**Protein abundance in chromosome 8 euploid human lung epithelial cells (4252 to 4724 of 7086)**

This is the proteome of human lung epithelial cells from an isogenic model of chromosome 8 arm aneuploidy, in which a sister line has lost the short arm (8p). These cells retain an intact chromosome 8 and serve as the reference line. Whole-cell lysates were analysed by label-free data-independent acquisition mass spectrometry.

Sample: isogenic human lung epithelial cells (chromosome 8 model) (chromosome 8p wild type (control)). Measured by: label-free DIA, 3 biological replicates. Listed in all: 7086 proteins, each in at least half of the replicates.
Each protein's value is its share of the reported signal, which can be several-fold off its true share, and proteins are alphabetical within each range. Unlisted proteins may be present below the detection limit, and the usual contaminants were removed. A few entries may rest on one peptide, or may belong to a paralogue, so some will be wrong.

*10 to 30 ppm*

| gene | protein name |
| --- | --- |
| ABHD15 | Protein ABHD15 |
| ABR | Active breakpoint cluster region-related protein |
| ACSF3 | Malonate--CoA ligase ACSF3, mitochondrial |
| ADA | Adenosine deaminase |
| ADAM15 | Disintegrin and metalloproteinase domain-containing protein 15 |
| AIG1 | Androgen-induced gene 1 protein |
| AKAP13 | A-kinase anchor protein 13 |
| AKT2 | RAC-beta serine/threonine-protein kinase |
| ALAD | Delta-aminolevulinic acid dehydratase |
| AMZ2 | Archaemetzincin-2 |
| ANKRD29 | Ankyrin repeat domain-containing protein 29 |
| ANKRD50 | Ankyrin repeat domain-containing protein 50 |
| ANKRD61 | Ankyrin repeat domain-containing protein 61 |
| AP1S3 | AP-1 complex subunit sigma-3 |
| AP4S1 | AP-4 complex subunit sigma-1 |
| APIP | Methylthioribulose-1-phosphate dehydratase |
| ARHGAP26 | Rho GTPase-activating protein 26 |
| ARHGAP29 | Rho GTPase-activating protein 29 |
| ARHGEF5 | Rho guanine nucleotide exchange factor 5 |
| ASH2L | Set1/Ash2 histone methyltransferase complex subunit ASH2 |
| ATE1 | Arginyl-tRNA--protein transferase 1 |
| ATG16L1 | Autophagy-related protein 16-1 |
| ATG9A | Autophagy-related protein 9A |
| ATN1 | Atrophin-1 |
| ATP13A3 | Polyamine-transporting ATPase 13A3 |
| ATPAF2 | ATP synthase mitochondrial F1 complex assembly factor 2 |
| ATR | Serine/threonine-protein kinase ATR |
| AXL | Tyrosine-protein kinase receptor UFO |
| BAZ2A | Bromodomain adjacent to zinc finger domain protein 2A |
| BBLN | Bublin coiled-coil protein |
| BCKDHA | 2-oxoisovalerate dehydrogenase subunit alpha, mitochondrial |
| BCKDK | Branched-chain alpha-ketoacid dehydrogenase kinase |
| BCL7C | B-cell CLL/lymphoma 7 protein family member C |
| BECN1 | Beclin-1 |
| BET1L | BET1-like protein |
| BIRC6 | Dual E2 ubiquitin-conjugating enzyme/E3 ubiquitin-protein ligase BIRC6 |
| BOLA3 | BolA-like protein 3 |
| BORCS8 | BLOC-1-related complex subunit 8 |
| BRD3 | Bromodomain-containing protein 3 |
| C15orf40 | UPF0235 protein C15orf40 |
| C19orf25 | UPF0449 protein C19orf25 |
| C19orf47 | Uncharacterized protein C19orf47 |
| C1orf50 | Uncharacterized protein C1orf50 |
| C6orf132 | Uncharacterized protein C6orf132 |
| CAMK2G | Calcium/calmodulin-dependent protein kinase type II subunit gamma |
| CAP2 | Adenylyl cyclase-associated protein 2 |
| CASP8 | Caspase-8 |
| CCDC127 | Coiled-coil domain-containing protein 127 |
| CCDC90B | Coiled-coil domain-containing protein 90B, mitochondrial |
| CCDC97 | Coiled-coil domain-containing protein 97 |
| CCNDBP1 | Cyclin-D1-binding protein 1 |
| CCNT1 | Cyclin-T1 |
| CDC37L1 | Hsp90 co-chaperone Cdc37-like 1 |
| CDCA5 | Sororin |
| CDCA8 | Borealin |
| CDIPT | CDP-diacylglycerol--inositol 3-phosphatidyltransferase |
| CDK12 | Cyclin-dependent kinase 12 |
| CDK5RAP1 | Mitochondrial tRNA methylthiotransferase CDK5RAP1 |
| CDKN2AIPNL | CDKN2AIP N-terminal-like protein |
| CENPH | Centromere protein H |
| CEP43 | Centrosomal protein 43 |
| CEP85 | Centrosomal protein of 85 kDa |
| CETN3 | Centrin-3 |
| CGN | Cingulin |
| CHCHD10 | Coiled-coil-helix-coiled-coil-helix domain-containing protein 10, mitochondrial |
| CHCHD5 | Coiled-coil-helix-coiled-coil-helix domain-containing protein 5 |
| CHCHD6 | MICOS complex subunit MIC25 |
| CHD8 | Chromodomain-helicase-DNA-binding protein 8 |
| CHMP4C | Charged multivesicular body protein 4c |
| CHMP6 | Charged multivesicular body protein 6 |
| CHMP7 | Charged multivesicular body protein 7 |
| CHTF18 | Chromosome transmission fidelity protein 18 homolog |
| CHUK | Inhibitor of nuclear factor kappa-B kinase subunit alpha |
| CIP2A | Protein CIP2A |
| CISD3 | CDGSH iron-sulfur domain-containing protein 3, mitochondrial |
| CIT | Citron Rho-interacting kinase |
| CIZ1 | Cip1-interacting zinc finger protein |
| CLIP2 | CAP-Gly domain-containing linker protein 2 |
| CLP1 | Polyribonucleotide 5'-hydroxyl-kinase Clp1 |
| COG1 | Conserved oligomeric Golgi complex subunit 1 |
| COG5 | Conserved oligomeric Golgi complex subunit 5 |
| COG8 | Conserved oligomeric Golgi complex subunit 8 |
| COL4A2 | Collagen alpha-2(IV) chain |
| COMMD3 | COMM domain-containing protein 3 |
| COMMD9 | COMM domain-containing protein 9 |
| COQ8B | Atypical kinase COQ8B, mitochondrial |
| CORO7 | Coronin-7 |
| COX19 | Cytochrome c oxidase assembly protein COX19 |
| COX20 | Cytochrome c oxidase assembly protein COX20, mitochondrial |
| COX6A1 | Cytochrome c oxidase subunit 6A1, mitochondrial |
| CRAT | Carnitine O-acetyltransferase |
| CTCF | Transcriptional repressor CTCF |
| CWC27 | Spliceosome-associated protein CWC27 homolog |
| CXorf38 | Uncharacterized protein CXorf38 |
| CYBRD1 | Plasma membrane ascorbate-dependent reductase CYBRD1 |
| DAXX | Death domain-associated protein 6 |
| DBR1 | Lariat debranching enzyme |
| DCBLD1 | Discoidin, CUB and LCCL domain-containing protein 1 |
| DCP1A | mRNA-decapping enzyme 1A |
| DDAH2 | Putative hydrolase DDAH2 |
| DDB2 | DNA damage-binding protein 2 |
| DDX10 | Probable ATP-dependent RNA helicase DDX10 |
| DHX33 | ATP-dependent RNA helicase DHX33 |
| DHX8 | ATP-dependent RNA helicase DHX8 |
| DIS3L2 | DIS3-like exonuclease 2 |
| DNAJB12 | DnaJ homolog subfamily B member 12 |
| DOCK5 | Dedicator of cytokinesis protein 5 |
| DOLK | Dolichol kinase |
| DPCD | Protein DPCD |
| DPH2 | 2-(3-amino-3-carboxypropyl)histidine synthase subunit 2 |
| DPP7 | Dipeptidyl peptidase 2 |
| DTWD2 | tRNA-uridine aminocarboxypropyltransferase 2 |
| DUSP11 | RNA/RNP complex-1-interacting phosphatase |
| DYNC2H1 | Cytoplasmic dynein 2 heavy chain 1 |
| DYNLT1 | Dynein light chain Tctex-type 1 |
| DYNLT3 | Dynein light chain Tctex-type 3 |
| ECE1 | Endothelin-converting enzyme 1 |
| EHMT2 | Histone-lysine N-methyltransferase EHMT2 |
| EIPR1 | EARP and GARP complex-interacting protein 1 |
| ELMOD2 | ELMO domain-containing protein 2 |
| EMC10 | ER membrane protein complex subunit 10 |
| EML3 | Echinoderm microtubule-associated protein-like 3 |
| EP300 | Histone acetyltransferase p300 |
| EPB41 | Protein 4.1 |
| EPB41L3 | Band 4.1-like protein 3 |
| ERBIN | Erbin |
| ERCC1 | DNA excision repair protein ERCC-1 |
| ERCC3 | General transcription and DNA repair factor IIH helicase/translocase subunit XPB |
| ERCC6L | DNA excision repair protein ERCC-6-like |
| ERI1 | 3'-5' exoribonuclease 1 |
| ERLEC1 | Endoplasmic reticulum lectin 1 |
| ESRP1 | Epithelial splicing regulatory protein 1 |
| ESRRA | Steroid hormone receptor ERR1 |
| EXOC3 | Exocyst complex component 3 |
| FAAP100 | Fanconi anemia core complex-associated protein 100 |
| FAM111B | Serine protease FAM111B |
| FAM114A1 | Protein NOXP20 |
| FAM133B | Protein FAM133B |
| FAM210A | Protein FAM210A |
| FAM83B | Protein FAM83B |
| FASTKD5 | FAST kinase domain-containing protein 5, mitochondrial |
| FAT1 | Protocadherin Fat 1 |
| FAT2 | Protocadherin Fat 2 |
| FBXL12 | F-box/LRR-repeat protein 12 |
| FBXO30 | F-box only protein 30 |
| FECH | Ferrochelatase, mitochondrial |
| FGD4 | FYVE, RhoGEF and PH domain-containing protein 4 |
| FLNC | Filamin-C |
| FN3KRP | Ketosamine-3-kinase |
| FNBP4 | Formin-binding protein 4 |
| FNDC3B | Fibronectin type III domain-containing protein 3B |
| FNTB | Protein farnesyltransferase subunit beta |
| FOSL2 | Fos-related antigen 2 |
| FYTTD1 | UAP56-interacting factor |
| GALK2 | N-acetylgalactosamine kinase |
| GALNT1 | Polypeptide N-acetylgalactosaminyltransferase 1 |
| GALNT3 | Polypeptide N-acetylgalactosaminyltransferase 3 |
| GATB | Glutamyl-tRNA(Gln) amidotransferase subunit B, mitochondrial |
| GCC1 | GRIP and coiled-coil domain-containing protein 1 |
| GEMIN2 | Gem-associated protein 2 |
| GHDC | GH3 domain-containing protein |
| GINS1 | DNA replication complex GINS protein PSF1 |
| GLE1 | mRNA export factor GLE1 |
| GNA15 | Guanine nucleotide-binding protein subunit alpha-15 |
| GNAI1 | Guanine nucleotide-binding protein G(i) subunit alpha-1 |
| GNAO1 | Guanine nucleotide-binding protein G(o) subunit alpha |
| GNB1L | Guanine nucleotide-binding protein subunit beta-like protein 1 |
| GNPDA2 | Glucosamine-6-phosphate deaminase 2 |
| GOLGA5 | Golgin subfamily A member 5 |
| GOSR2 | Golgi SNAP receptor complex member 2 |
| GPATCH1 | G patch domain-containing protein 1 |
| GPR89A/GPR89B | Golgi pH regulator A |
| GPS2 | G protein pathway suppressor 2 |
| GPX8 | Probable glutathione peroxidase 8 |
| GRB7 | Growth factor receptor-bound protein 7 |
| GRPEL2 | GrpE protein homolog 2, mitochondrial |
| GSTT2/GSTT2B | Glutathione S-transferase theta-2 |
| GSTZ1 | Maleylacetoacetate isomerase |
| GTF2E1 | General transcription factor IIE subunit 1 |
| GTF2E2 | Transcription initiation factor IIE subunit beta |
| GUF1 | Translation factor GUF1, mitochondrial |
| HACD2 | Very-long-chain (3R)-3-hydroxyacyl-CoA dehydratase 2 |
| HCLS1 | Hematopoietic lineage cell-specific protein |
| HDAC6 | Protein deacetylase HDAC6 |
| HIRIP3 | HIRA-interacting protein 3 |
| HMCES | Abasic site processing protein HMCES |
| HMGCR | 3-hydroxy-3-methylglutaryl-coenzyme A reductase |
| HMMR | Hyaluronan mediated motility receptor |
| HOOK1 | Protein Hook homolog 1 |
| HSD17B7 | 3-keto-steroid reductase/17-beta-hydroxysteroid dehydrogenase 7 |
| HSPA12A | Heat shock 70 kDa protein 12A |
| IBTK | Inhibitor of Bruton tyrosine kinase |
| IFIH1 | Interferon-induced helicase C domain-containing protein 1 |
| IGF1R | Insulin-like growth factor 1 receptor |
| IL1RN | Interleukin-1 receptor antagonist protein |
| INTS10 | Integrator complex subunit 10 |
| INTS14 | Integrator complex subunit 14 |
| INTS4 | Integrator complex subunit 4 |
| INTS6 | Integrator complex subunit 6 |
| INTS7 | Integrator complex subunit 7 |
| IPO8 | Importin-8 |
| IQCC | IQ domain-containing protein C |
| IRF2BP1 | Interferon regulatory factor 2-binding protein 1 |
| ITGB5 | Integrin beta-5 |
| ITPKC | Inositol-trisphosphate 3-kinase C |
| ITPRID2 | Protein ITPRID2 |
| ITSN1 | Intersectin-1 |
| KAT7 | Histone acetyltransferase KAT7 |
| KIF1B | Kinesin-like protein KIF1B |
| KIF3A | Kinesin-like protein KIF3A |
| KIF3B | Kinesin-like protein KIF3B |
| KLHDC4 | Kelch domain-containing protein 4 |
| KRAS | GTPase KRas |
| L1TD1 | LINE-1 type transposase domain-containing protein 1 |
| LARS2 | Leucine--tRNA ligase, mitochondrial |
| LENG9 | Leukocyte receptor cluster member 9 |
| LIAT1 | Protein LIAT1 |
| LRCH1 | Leucine-rich repeat and calponin homology domain-containing protein 1 |
| LRCH3 | DISP complex protein LRCH3 |
| LRCH4 | Leucine-rich repeat and calponin homology domain-containing protein 4 |
| LRRC8E | Volume-regulated anion channel subunit LRRC8E |
| LRSAM1 | E3 ubiquitin-protein ligase LRSAM1 |
| LXN | Latexin |
| LYRM4 | LYR motif-containing protein 4 |
| LZTFL1 | Leucine zipper transcription factor-like protein 1 |
| MACROD1 | ADP-ribose glycohydrolase MACROD1 |
| MAGOH | Protein mago nashi homolog |
| MALSU1 | Mitochondrial assembly of ribosomal large subunit protein 1 |
| MAP7D3 | MAP7 domain-containing protein 3 |
| MAPK13 | Mitogen-activated protein kinase 13 |
| MAPRE2 | Microtubule-associated protein RP/EB family member 2 |
| MARS2 | Methionine--tRNA ligase, mitochondrial |
| MBOAT2 | Membrane-bound glycerophospholipid O-acyltransferase 2 |
| MED14 | Mediator of RNA polymerase II transcription subunit 14 |
| MED22 | Mediator of RNA polymerase II transcription subunit 22 |
| MED23 | Mediator of RNA polymerase II transcription subunit 23 |
| MED25 | Mediator of RNA polymerase II transcription subunit 25 |
| MED29 | Mediator of RNA polymerase II transcription subunit 29 |
| MED4 | Mediator of RNA polymerase II transcription subunit 4 |
| MELK | Maternal embryonic leucine zipper kinase |
| METTL13 | eEF1A lysine and N-terminal methyltransferase |
| MGME1 | Mitochondrial genome maintenance exonuclease 1 |
| MICOS10 | MICOS complex subunit MIC10 |
| MIEF1 | Mitochondrial ribosome and complex I assembly factor AltMIEF1 |
| MINK1 | Misshapen-like kinase 1 |
| MINPP1 | Multiple inositol polyphosphate phosphatase 1 |
| MIOS | GATOR2 complex protein MIOS |
| MLH1 | DNA mismatch repair protein Mlh1 |
| MMADHC | Cobalamin trafficking protein CblD |
| MOCOS | Molybdenum cofactor sulfurase |
| MORF4L1 | Mortality factor 4-like protein 1 |
| MPV17L2 | Mpv17-like protein 2 |
| MRGBP | MRG/MORF4L-binding protein |
| MRPL32 | Large ribosomal subunit protein bL32m |
| MRPL33 | Large ribosomal subunit protein bL33m |
| MT-CO1 | Cytochrome c oxidase subunit 1 |
| MT-ND1 | NADH-ubiquinone oxidoreductase chain 1 |
| MT-ND2 | NADH-ubiquinone oxidoreductase chain 2 |
| MT1F | Metallothionein-1F |
| MTERF3 | Transcription termination factor 3, mitochondrial |
| MTMR2 | Phosphatidylinositol-3,5-bisphosphate 3-phosphatase MTMR2 |
| MTRR | Methionine synthase reductase |
| MVB12A | Multivesicular body subunit 12A |
| MXRA7 | Matrix-remodeling-associated protein 7 |
| MYC | Myc proto-oncogene protein |
| MYD88 | Myeloid differentiation primary response protein MyD88 |
| MYO5A | Unconventional myosin-Va |
| NAA30 | N-alpha-acetyltransferase 30 |
| NBAS | NBAS subunit of NRZ tethering complex |
| NDOR1 | NADPH-dependent diflavin oxidoreductase 1 |
| NDUFAF1 | Complex I intermediate-associated protein 30, mitochondrial |
| NDUFAF7 | Protein arginine methyltransferase NDUFAF7, mitochondrial |
| NEBL | Nebulette |
| NECTIN2 | Nectin-2 |
| NFX1 | Transcriptional repressor NF-X1 |
| NME7 | Nucleoside diphosphate kinase homolog 7 |
| NOM1 | Nucleolar MIF4G domain-containing protein 1 |
| NR3C1 | Glucocorticoid receptor |
| NRBF2 | Nuclear receptor-binding factor 2 |
| NT5C3A | Cytosolic 5'-nucleotidase 3A |
| NT5DC3 | 5'-nucleotidase domain-containing protein 3 |
| NUF2 | Kinetochore protein Nuf2 |
| OCLN | Occludin |
| ORC5 | Origin recognition complex subunit 5 |
| OSBPL11 | Oxysterol-binding protein-related protein 11 |
| OSBPL6 | Oxysterol-binding protein-related protein 6 |
| OSGEPL1 | tRNA N6-adenosine threonylcarbamoyltransferase, mitochondrial |
| PARD6B | Partitioning defective 6 homolog beta |
| PARL | Presenilin-associated rhomboid-like protein, mitochondrial |
| PBRM1 | Protein polybromo-1 |
| PCCB | Propionyl-CoA carboxylase beta chain, mitochondrial |
| PDCD2 | Programmed cell death protein 2 |
| PDCL | Phosducin-like protein |
| PDE6D | Retinal rod rhodopsin-sensitive cGMP 3',5'-cyclic phosphodiesterase subunit delta |
| PDK1 | [Pyruvate dehydrogenase (acetyl-transferring)] kinase isozyme 1, mitochondrial |
| PDPK1 | 3-phosphoinositide-dependent protein kinase 1 |
| PHF14 | PHD finger protein 14 |
| PHIP | PH-interacting protein |
| PHLDA1 | Pleckstrin homology-like domain family A member 1 |
| PI4KA | Phosphatidylinositol 4-kinase alpha |
| PINX1 | PIN2/TERF1-interacting telomerase inhibitor 1 |
| PKN1 | Serine/threonine-protein kinase N1 |
| PLAU | Urokinase-type plasminogen activator |
| PLEKHG3 | Pleckstrin homology domain-containing family G member 3 |
| PLGRKT | Plasminogen receptor (KT) |
| PLPP6 | Polyisoprenoid diphosphate/phosphate phosphohydrolase PLPP6 |
| POGLUT3 | Protein O-glucosyltransferase 3 |
| POGZ | Pogo transposable element with ZNF domain |
| POLR3B | DNA-directed RNA polymerase III subunit RPC2 |
| POM121C | Nuclear envelope pore membrane protein POM 121C |
| POMP | Proteasome maturation protein |
| POP4 | Ribonuclease P protein subunit p29 |
| POP7 | Ribonuclease P protein subunit p20 |
| PPCDC | Phosphopantothenoylcysteine decarboxylase |
| PPHLN1 | Periphilin-1 |
| PPOX | Protoporphyrinogen oxidase |
| PPP1R9B | Neurabin-2 |
| PREPL | Prolyl endopeptidase-like |
| PSTPIP2 | Proline-serine-threonine phosphatase-interacting protein 2 |
| PTAR1 | Protein prenyltransferase alpha subunit repeat-containing protein 1 |
| PTPN14 | Tyrosine-protein phosphatase non-receptor type 14 |
| PTPN23 | Tyrosine-protein phosphatase non-receptor type 23 |
| PTTG1 | Securin |
| R3HCC1 | R3H and coiled-coil domain-containing protein 1 |
| RAB11FIP1 | Rab11 family-interacting protein 1 |
| RAB11FIP5 | Rab11 family-interacting protein 5 |
| RAB3A | Ras-related protein Rab-3A |
| RAB3B | Ras-related protein Rab-3B |
| RABGEF1 | Rab5 GDP/GTP exchange factor |
| RABIF | Guanine nucleotide exchange factor MSS4 |
| RAMAC | RNA guanine-N7 methyltransferase activating subunit |
| RB1 | Retinoblastoma-associated protein |
| RBL1 | Retinoblastoma-like protein 1 |
| RBM33 | RNA-binding protein 33 |
| RBMXL1 | RNA binding motif protein, X-linked-like-1 |
| REEP4 | Receptor expression-enhancing protein 4 |
| RELCH | RAB11-binding protein RELCH |
| REXO4 | RNA exonuclease 4 |
| RFPL2/RFPL3 | Ret finger protein-like 2 |
| RHBDD2 | Rhomboid domain-containing protein 2 |
| RIOK2 | Serine/threonine-protein kinase RIO2 |
| RIPOR2 | Rho family-interacting cell polarization regulator 2 |
| RLIG1 | RNA ligase 1 |
| RNF213 | E3 ubiquitin-protein ligase RNF213 |
| RNF25 | E3 ubiquitin-protein ligase RNF25 |
| RNGTT | mRNA-capping enzyme |
| RPL22L1 | Ribosomal protein eL22-like |
| RPP21 | Ribonuclease P protein subunit p21 |
| RPP38 | Ribonuclease P protein subunit p38 |
| RPS6KB1 | Ribosomal protein S6 kinase beta-1 |
| RPUSD2 | Pseudouridylate synthase RPUSD2 |
| RRN3 | RNA polymerase I-specific transcription initiation factor RRN3 |
| RUSF1 | RUS family member 1 |
| RXRA | Retinoic acid receptor RXR-alpha |
| SACM1L | Phosphatidylinositol-3-phosphatase SAC1 |
| SAMD4B | Protein Smaug homolog 2 |
| SBF1 | Myotubularin-related protein 5 |
| SBNO1 | Protein strawberry notch homolog 1 |
| SCEL | Sciellin |
| SCLY | Selenocysteine lyase |
| SEC24D | Protein transport protein Sec24D |
| SELENOT | Thioredoxin reductase-like selenoprotein T |
| SERINC3 | Serine incorporator 3 |
| SH2D3A | SH2 domain-containing protein 3A |
| SHFL | Shiftless antiviral inhibitor of ribosomal frameshifting protein |
| SIRPA | Tyrosine-protein phosphatase non-receptor type substrate 1 |
| SLC25A40 | Mitochondrial glutathione transporter SLC25A40 |
| SLC35E1 | Solute carrier family 35 member E1 |
| SLC35F6 | Solute carrier family 35 member F6 |
| SLC39A7 | Zinc transporter SLC39A7 |
| SLC4A7 | Sodium bicarbonate cotransporter 3 |
| SLC5A6 | Sodium-dependent multivitamin transporter |
| SLC6A8 | Sodium- and chloride-dependent creatine transporter 1 |
| SLC9A1 | Sodium/hydrogen exchanger 1 |
| SLC9A6 | Sodium/hydrogen exchanger 6 |
| SMAD4 | Mothers against decapentaplegic homolog 4 |
| SMAP1 | Stromal membrane-associated protein 1 |
| SMARCAD1 | SWI/SNF-related matrix-associated actin-dependent regulator of chromatin subfamily A containing DEAD/H box 1 |
| SMARCD1 | SWI/SNF-related matrix-associated actin-dependent regulator of chromatin subfamily D member 1 |
| SMG6 | Telomerase-binding protein EST1A |
| SMG8 | Nonsense-mediated mRNA decay factor SMG8 |
| SMG9 | Nonsense-mediated mRNA decay factor SMG9 |
| SNX15 | Sorting nexin-15 |
| SNX4 | Sorting nexin-4 |
| SPAG5 | Sperm-associated antigen 5 |
| SPDL1 | Protein Spindly |
| SPECC1 | Cytospin-B |
| SPIN1 | Spindlin-1 |
| SPINDOC | Spindlin interactor and repressor of chromatin-binding protein |
| SPRYD7 | SPRY domain-containing protein 7 |
| SRY | Sex-determining region Y protein |
| SSH1 | Protein phosphatase Slingshot homolog 1 |
| SSNA1 | Microtubule nucleation factor SSNA1 |
| STAT5A | Signal transducer and activator of transcription 5A |
| STAU2 | Double-stranded RNA-binding protein Staufen homolog 2 |
| STK38L | Serine/threonine-protein kinase 38-like |
| STX10 | Syntaxin-10 |
| SUN2 | SUN domain-containing protein 2 |
| SUSD2 | Sushi domain-containing protein 2 |
| SYF2 | Pre-mRNA-splicing factor SYF2 |
| TARS2 | Threonine--tRNA ligase, mitochondrial |
| TBC1D10B | TBC1 domain family member 10B |
| TBC1D24 | TBC1 domain family member 24 |
| TBPL1 | TATA box-binding protein-like 1 |
| THEM4 | Acyl-coenzyme A thioesterase THEM4 |
| THOC5 | THO complex subunit 5 |
| TIMM29 | Mitochondrial import inner membrane translocase subunit Tim29 |
| TLE3 | Transducin-like enhancer protein 3 |
| TM9SF1 | Transmembrane 9 superfamily member 1 |
| TMCC3 | Transmembrane and coiled-coil domain protein 3 |
| TMED8 | Protein TMED8 |
| TMEM14C | Transmembrane protein 14C |
| TMEM184B | Transmembrane protein 184B |
| TMEM201 | Transmembrane protein 201 |
| TMEM223 | Transmembrane protein 223 |
| TMEM40 | Transmembrane protein 40 |
| TMF1 | TATA element modulatory factor |
| TMUB1 | Transmembrane and ubiquitin-like domain-containing protein 1 |
| TNS3 | Tensin-3 |
| TPM2 | Tropomyosin beta chain |
| TRIAP1 | TP53-regulated inhibitor of apoptosis 1 |
| TRIM14 | Tripartite motif-containing protein 14 |
| TRIM32 | E3 ubiquitin-protein ligase TRIM32 |
| TRIM5 | Tripartite motif-containing protein 5 |
| TRIM56 | E3 ubiquitin-protein ligase TRIM56 |
| TRIT1 | tRNA dimethylallyltransferase |
| TSEN15 | tRNA-splicing endonuclease subunit Sen15 |
| TSPAN31 | Tetraspanin-31 |
| TTC12 | Tetratricopeptide repeat protein 12 |
| TTC19 | Tetratricopeptide repeat protein 19, mitochondrial |
| TTC27 | Tetratricopeptide repeat protein 27 |
| TUBGCP4 | Gamma-tubulin complex component 4 |
| TUSC2 | Tumor suppressor candidate 2 |
| UBAC1 | Ubiquitin-associated domain-containing protein 1 |
| UBE3A | Ubiquitin-protein ligase E3A |
| UBE4A | Ubiquitin conjugation factor E4 A |
| ULBP2 | UL16-binding protein 2 |
| UMAD1 | UBAP1-MVB12-associated (UMA)-domain containing protein 1 |
| UNC119 | Protein unc-119 homolog A |
| UNC93B1 | Protein unc-93 homolog B1 |
| UPF3B | Regulator of nonsense transcripts 3B |
| UQCC3 | Ubiquinol-cytochrome-c reductase complex assembly factor 3 |
| UQCC4 | Ubiquinol-cytochrome c reductase complex assembly factor 4 |
| UQCC5 | Ubiquinol-cytochrome c reductase complex assembly factor 5 |
| UTP25 | U3 small nucleolar RNA-associated protein 25 homolog |
| VEZT | Vezatin |
| VIPAS39 | Spermatogenesis-defective protein 39 homolog |
| VPS13D | Intermembrane lipid transfer protein VPS13D |
| VPS26B | Vacuolar protein sorting-associated protein 26B |
| VPS36 | Vacuolar protein-sorting-associated protein 36 |
| VPS37B | Vacuolar protein sorting-associated protein 37B |
| VPS41 | Vacuolar protein sorting-associated protein 41 homolog |
| WARS2 | Tryptophan--tRNA ligase, mitochondrial |
| WASHC3 | WASH complex subunit 3 |
| WDR4 | tRNA (guanine-N(7)-)-methyltransferase non-catalytic subunit WDR4 |
| WIPI2 | WD repeat domain phosphoinositide-interacting protein 2 |
| WTAP | Pre-mRNA-splicing regulator WTAP |
| XPA | DNA repair protein complementing XP-A cells |
| XRN1 | 5'-3' exoribonuclease 1 |
| ZC3H13 | Zinc finger CCCH domain-containing protein 13 |
| ZFAND2B | AN1-type zinc finger protein 2B |
| ZFAND5 | AN1-type zinc finger protein 5 |
| ZFAND6 | AN1-type zinc finger protein 6 |
| ZFP91 | E3 ubiquitin-protein ligase ZFP91 |
| ZFYVE19 | Abscission/NoCut checkpoint regulator |
| ZMYND8 | MYND-type zinc finger-containing chromatin reader ZMYND8 |
| ZNF30 | Zinc finger protein 30 |
| ZNF330 | Zinc finger protein 330 |
| ZNF346 | Zinc finger protein 346 |
| ZNF384 | Zinc finger protein 384 |
| ZNF638 | Zinc finger protein 638 |
| ZNG1B/ZNG1A | Zinc-regulated GTPase metalloprotein activator 1B |
| ZNHIT6 | Box C/D snoRNA protein 1 |